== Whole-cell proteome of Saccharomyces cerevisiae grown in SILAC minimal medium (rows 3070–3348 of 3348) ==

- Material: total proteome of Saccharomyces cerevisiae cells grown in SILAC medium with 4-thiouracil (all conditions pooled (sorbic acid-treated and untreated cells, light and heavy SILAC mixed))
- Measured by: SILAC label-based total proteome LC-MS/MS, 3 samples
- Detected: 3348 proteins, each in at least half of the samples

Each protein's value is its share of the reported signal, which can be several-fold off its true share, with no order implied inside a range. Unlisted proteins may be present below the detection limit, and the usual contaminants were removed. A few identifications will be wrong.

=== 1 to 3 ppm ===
Gene name,Name
AXL1,Putative protease AXL1
DHR2,Probable ATP-dependent RNA helicase DHR2
FEN2,Pantothenate transporter FEN2
GCR2,Glycolytic genes transcriptional activator GCR2
IES5,Ino eighty subunit 5
NMA2,Nicotinamide/nicotinic acid mononucleotide adenylyltransferase 2
PRI2,DNA primase large subunit
RME1,Zinc finger protein RME1
RNA15,mRNA 3'-end-processing protein RNA15
SGF73,SAGA complex subunit SGF73
SIR3,Regulatory protein SIR3
SIR4,Regulatory protein SIR4
TY1B-H,Transposon Ty1-H Gag-Pol polyprotein
VPS25,Vacuolar protein-sorting-associated protein 25
YLR345W,"Putative 6-phosphofructo-2-kinase/fructose-2,6-bisphosphatase YLR345W"
ZDS1,Protein ZDS1

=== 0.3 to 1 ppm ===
Gene,Description
ACK1,Activator of C kinase protein 1
AIM25,Altered inheritance rate of mitochondria protein 25
ALG14,UDP-N-acetylglucosamine transferase subunit ALG14
ALK1,Serine/threonine-protein kinase Haspin homolog ALK1
ARA2,D-arabinose 1-dehydrogenase
ASI1,ERAD-associated E3 ubiquitin-protein ligase ASI1
ASI2,Protein ASI2
ATE1,Arginyl-tRNA--protein transferase 1
ATG19,Autophagy-related protein 19
ATG21,Autophagy-related protein 21
ATG8,Autophagy-related protein 8
ATP25,"ATPase synthesis protein 25, mitochondrial"
ATX2,Metal homeostasis factor ATX2
BET5,Trafficking protein particle complex subunit BET5
BNI4,Protein BNI4
BOL3,BolA-like protein 3
BST1,GPI inositol-deacylase
BUD17,Putative pyridoxal kinase BUD17
BUD22,Bud site selection protein 22
BUD32,EKC/KEOPS complex subunit BUD32
BUD7,Bud site selection protein 7
CAF4,CCR4-associated factor 4
CBF2,Centromere DNA-binding protein complex CBF3 subunit A
CCC2,Copper-transporting ATPase
CFT2,Cleavage factor two protein 2
CMR1,DNA damage-binding protein CMR1
COA6,Cytochrome c oxidase assembly factor 6
COG2,Conserved oligomeric Golgi complex subunit 2
COQ10,"Coenzyme Q-binding protein COQ10, mitochondrial"
COX14,Cytochrome c oxidase assembly protein COX14
CPD1,"2',3'-cyclic-nucleotide 3'-phosphodiesterase"
CTF3,Inner kinetochore subunit CTF3
CUS1,Cold sensitive U2 snRNA suppressor 1
CUS2,Cold sensitive U2 snRNA suppressor 2
CWC21,Pre-mRNA-splicing factor CWC21
DAS2,Putative uridine kinase DAS2
DCC1,Sister chromatid cohesion protein DCC1
DCD1,Deoxycytidylate deaminase
DRN1,CWF19-like protein DRN1
DUG3,Probable glutamine amidotransferase DUG3
DUS4,tRNA-dihydrouridine(20a/20b) synthase [NAD(P)+]
EAF1,Chromatin modification-related protein EAF1
ECM31,3-methyl-2-oxobutanoate hydroxymethyltransferase
EGT2,Protein EGT2
ENT4,Epsin-4
FAR11,Factor arrest protein 11
FMP40,"Protein adenylyltransferase SelO, mitochondrial"
FMS1,Polyamine oxidase FMS1
FYV6,Protein FYV6
FZO1,Mitofusin FZO1
GEP4,"Phosphatidylglycerophosphatase GEP4, mitochondrial"
GID8,GID complex subunit 8
GPI12,N-acetylglucosaminyl-phosphatidylinositol de-N-acetylase
GPI18,GPI mannosyltransferase 2
GPI8,GPI-anchor transamidase
HNT2,Bis(5'-adenosyl)-triphosphatase
HSF1,Heat shock transcription factor
HSH49,Protein HSH49
HTL1,High temperature lethal protein 1
IBD2,Protein IBD2
IES3,Ino eighty subunit 3
IMO32,Probable alcohol acetyltransferase
INO4,Protein INO4
ISA1,Iron-sulfur assembly protein 1
ISA2,Iron-sulfur assembly protein 2
ISU2,"Iron sulfur cluster assembly protein 2, mitochondrial"
IWR1,RNA polymerase II nuclear localization protein IWR1
JEM1,DnaJ-like chaperone JEM1
JIP4,Uncharacterized protein JIP4
JJJ3,Diphthamide biosynthesis protein 4
KIN4,Serine/threonine-protein kinase KIN4
KSS1,Mitogen-activated protein kinase KSS1
LAM1,Membrane-anchored lipid-binding protein LAM1
LAM6,Membrane-anchored lipid-binding protein LAM6
LAS1,Protein LAS1
LDH1,Lipid droplet hydrolase 1
LRG1,Rho-GTPase-activating protein LRG1
LSM8,LSM2-LSM8 complex subunit LSM8
LTO1,Protein LTO1
MAF1,Repressor of RNA polymerase III transcription MAF1
MAG2,E3 ubiquitin-protein ligase MAG2
MDV1,Mitochondrial division protein 1
MED1,Mediator of RNA polymerase II transcription subunit 1
MED4,Mediator of RNA polymerase II transcription subunit 4
MEP3,Ammonium transporter MEP3
MET31,Transcriptional regulator MET31
MIG1,Regulatory protein MIG1
MNL2,Putative endoplasmic reticulum mannosidase MNL2
MNT3,"Alpha-1,3-mannosyltransferase MNT3"
MPD1,Protein disulfide-isomerase MPD1
MPE1,Protein MPE1
MRP49,Large ribosomal subunit protein mL61
MRPL16,Large ribosomal subunit protein uL16m
MRPL27,Large ribosomal subunit protein mL41
MRPL44,Large ribosomal subunit protein mL53
MRPL7,Large ribosomal subunit protein uL5m
MRPS12,Small ribosomal subunit protein uS12m
NAM8,Protein NAM8
NAR1,Cytosolic Fe-S cluster assembly factor NAR1
NAS2,Probable 26S proteasome regulatory subunit p27
NGG1,SAGA complex subunit NGG1
NGL1,RNA exonuclease NGL1
NPR3,Nitrogen permease regulator 3
NUF2,Kinetochore protein NUF2
OCA4,Protein OCA4
ODC1,Mitochondrial 2-oxodicarboxylate carrier 1
PAD1,"Flavin prenyltransferase PAD1, mitochondrial"
PEX3,Peroxisomal biogenesis factor 3
PHM8,Phosphate metabolism protein 8
PKH1,Serine/threonine-protein kinase PKH1
PLB2,Lysophospholipase 2
PLP1,Phosducin-like protein 1
PMD1,Negative regulator of sporulation PMD1
POP7,Ribonucleases P/MRP protein subunit POP7
PPG1,Serine/threonine-protein phosphatase PP2A-like PPG1
PPH3,Serine/threonine-protein phosphatase 4 catalytic subunit
PPM2,tRNA wybutosine-synthesizing protein 4
PRP4,U4/U6 small nuclear ribonucleoprotein PRP4
PSF1,DNA replication complex GINS protein PSF1
PSF3,DNA replication complex GINS protein PSF3
PUF2,mRNA-binding protein PUF2
RAD2,DNA repair protein RAD2
RAD33,DNA repair protein RAD33
RAD52,DNA repair and recombination protein RAD52
RAD7,DNA repair protein RAD7
RAV2,Regulator of V-ATPase in vacuolar membrane protein 2
RBS1,RNA-binding suppressor of PAS kinase protein 1
REX3,RNA exonuclease 3
RGC1,Regulator of the glycerol channel 1
RGI1,Respiratory growth induced protein 1
RHO4,GTP-binding protein RHO4
RMD8,Sporulation protein RMD8
RNH202,Ribonuclease H2 subunit B
RNY1,Ribonuclease T2-like
ROD1,Protein ROD1
RPN14,26S proteasome regulatory subunit RPN14
RSM19,Small ribosomal subunit protein uS19m
RTG1,Retrograde regulation protein 1
RTT101,Cullin-8
SAD1,Pre-mRNA-splicing factor SAD1
SAK1,SNF1-activating kinase 1
SAN1,Protein SAN1
SAP1,Protein SAP1
SAP30,Transcriptional regulatory protein SAP30
SBE22,Protein SBE22
SDH4,"Succinate dehydrogenase [ubiquinone] cytochrome b small subunit, mitochondrial"
SDS3,Transcriptional regulatory protein SDS3
SEN15,tRNA-splicing endonuclease subunit SEN15
SET3,SET domain-containing protein 3
SIP1,SNF1 protein kinase subunit beta-1
SIW14,Inositol diphosphatase SIW14
SIZ1,E3 SUMO-protein ligase SIZ1
SKI7,Superkiller protein 7
SME1,Small nuclear ribonucleoprotein E
SMF1,Manganese transporter SMF1
SNF8,Vacuolar-sorting protein SNF8
SPC105,Outer kinetochore KNL1 complex subunit SPC105
SPC97,Spindle pole body component SPC97
SPC98,Spindle pole body component SPC98
SPO7,Sporulation-specific protein SPO7
SSN2,Mediator of RNA polymerase II transcription subunit 13
SUR1,Mannosyl phosphorylinositol ceramide synthase SUR1
SWD1,COMPASS component SWD1
SWI4,Regulatory protein SWI4
TAF3,Transcription initiation factor TFIID subunit 3
TAF8,Transcription initiation factor TFIID subunit 8
TAH18,NADPH-dependent diflavin oxidoreductase 1
TAP42,Type 2A phosphatase-associated protein 42
TCO89,Target of rapamycin complex 1 subunit TCO89
TDA9,Probable transcription factor TDA9
TEM1,Protein TEM1
TEX1,Protein TEX1
TFB4,General transcription and DNA repair factor IIH subunit TFB4
TY2A-DR3/TY2A-OR1/TY2A-C/…,Transposon Ty2-DR3 Gag polyprotein
UFO1,Ubiquitin ligase complex F-box protein UFO1
ULP1,Ubiquitin-like-specific protease 1
UTR1,NAD(+) kinase
VBA1,Vacuolar basic amino acid transporter 1
VHS2,Protein VHS2
VPS34,Phosphatidylinositol 3-kinase VPS34
VPS8,Vacuolar protein sorting-associated protein 8
VTS1,RNA-binding protein VTS1
YAP1801,Clathrin coat assembly protein AP180A
YAP3,AP-1-like transcription factor YAP3
YDR248C,Probable gluconokinase
YDR391C,Uncharacterized protein YDR391C
YEH2,Sterol esterase 2
YHR097C,Uncharacterized protein YHR097C
YIL002W-A,Uncharacterized protein YIL002W-A
YKL018C-A,Uncharacterized protein YKL018C-A
YKL075C,Uncharacterized protein YKL075C
YKL091C,CRAL-TRIO domain-containing protein YKL091C
YLR001C,FAS1 domain-containing protein YLR001C
YMR102C,WD repeat-containing protein YMR102C
YNL095C,Uncharacterized transporter YNL095C
YNL320W,Uncharacterized membrane protein YNL320W
YOL075C,Uncharacterized ABC transporter ATP-binding protein/permease YOL075C
YOR097C,Uncharacterized protein YOR097C
YPL108W,Uncharacterized protein YPL108W
YPL247C,WD repeat-containing protein YPL247C
YSC83,UPF0744 protein YSC83
YSF3,RDS3 complex subunit 10
YTH1,mRNA 3'-end-processing protein YTH1

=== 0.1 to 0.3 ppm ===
Symbol,Protein
AIM10,"Probable proline--tRNA ligase, mitochondrial"
ALY1,Arrestin-related trafficking adapter 6
AMS1,Alpha-mannosidase
ART5,Arrestin-related trafficking adapter 5
ATG7,Ubiquitin-like modifier-activating enzyme ATG7
BSC6,Bypass of stop codon protein 6
BUD21,U3 small nucleolar RNA-associated protein 16
CCM1,Mitochondrial 15S rRNA processing factor CCM1
CRT10,Protein CRT10
ECM38,Glutathione hydrolase proenzyme
FAL1,ATP-dependent RNA helicase FAL1
FBP26,"Fructose-2,6-bisphosphatase"
HDA3,HDA1 complex subunit 3
HIT1,Protein HIT1
HOS2,Probable histone deacetylase HOS2
IKS1,Probable serine/threonine-protein kinase IKS1
IRC5,Uncharacterized ATP-dependent helicase IRC5
MAK10,"N-alpha-acetyltransferase 35, NatC auxiliary subunit"
MCD1,Sister chromatid cohesion protein 1
MCM16,Inner kinetochore subunit MCM16
MKS1,Negative regulator of RAS-cAMP pathway
MRP17,Small ribosomal subunit protein bS6m
MTF2,Mitochondrial translation factor 2
NAF1,H/ACA ribonucleoprotein complex non-core subunit NAF1
PDH1,Probable 2-methylcitrate dehydratase
PRP28,Pre-mRNA-splicing ATP-dependent RNA helicase PRP28
RAD9,DNA repair protein RAD9
RNH203,Ribonuclease H2 subunit C
RQT4,RQC trigger complex subunit RQT4
RTK1,Probable serine/threonine-protein kinase RTK1
RTN2,Reticulon-like protein 2
SAC3,Nuclear mRNA export protein SAC3
SCD5,Protein SCD5
SEF1,Putative transcription factor SEF1
SHG1,COMPASS component SHG1
SLD5,DNA replication complex GINS protein SLD5
SMC6,Structural maintenance of chromosomes protein 6
SNP1,U1 small nuclear ribonucleoprotein 70 kDa homolog
SOK1,Protein SOK1
SUS1,SAGA complex subunit SUS1
SYC1,Protein SYC1
TCA17,TRAPP-associated protein TCA17
TDA5,Uncharacterized oxidoreductase TDA5
TMC1,AN1-type zinc finger protein TMC1
UPF3,Nonsense-mediated mRNA decay protein 3
YAP1,AP-1-like transcription factor YAP1
YDL057W,Putative uncharacterized protein YDL057W
YDL199C,Putative metabolite transport protein YDL199C
YDR338C,Uncharacterized transporter YDR338C
YGL114W,Putative oligopeptide transporter YGL114W
YGR283C,Putative methyltransferase YGR283C
YJL218W,Putative acetyltransferase YJL218W
YLR278C,Uncharacterized transcriptional regulatory protein YLR278C
YOR022C,"Probable phospholipase YOR022C, mitochondrial"
YTA6,Probable 26S proteasome subunit YTA6
YUR1/KTR2,Probable mannosyltransferase YUR1

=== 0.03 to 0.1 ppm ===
Gene name,Protein name
BUD31,Pre-mRNA-splicing factor BUD31
PFK26,6-phosphofructo-2-kinase 1
REF2,RNA end formation protein 2
STB4,Probable transcriptional regulatory protein STB4